MCP – Major capsid protein in Human cytomegalovirus

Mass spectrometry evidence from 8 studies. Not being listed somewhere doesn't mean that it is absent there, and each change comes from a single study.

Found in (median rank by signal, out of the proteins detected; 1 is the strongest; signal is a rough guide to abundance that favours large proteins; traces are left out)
HFFF2 cells (Homo sapiens with Human betaherpesvirus 5)  rank 17 of 6800 (1 study)
fibroblasts (Homo sapiens with human cytomegalovirus)  rank 61 of 6600 (1 study)
HFFF-TERT fibroblasts (Homo sapiens with Human betaherpesvirus 5)  rank 270 of 7000 (2 studies, 29 to 510)
HFFF-TERT fibroblasts (Homo sapiens with human cytomegalovirus)  rank 330 of 5800 (1 study)

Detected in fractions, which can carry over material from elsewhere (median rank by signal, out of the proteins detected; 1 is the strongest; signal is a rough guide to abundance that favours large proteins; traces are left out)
virions (Human betaherpesvirus 5 with Homo sapiens)  rank 2 of 2300 (2 studies)
HF-TERT fibroblasts, cell surface (Homo sapiens with human cytomegalovirus)  rank 210 of 1700 (1 study)